trans-3'-Hydroxycotinine

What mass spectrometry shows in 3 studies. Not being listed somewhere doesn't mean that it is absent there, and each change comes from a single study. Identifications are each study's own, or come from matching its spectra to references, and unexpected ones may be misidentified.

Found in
- blood (Homo sapiens) | 1 study
- blood plasma (Homo sapiens) | 1 study
- urine (Homo sapiens) | 1 study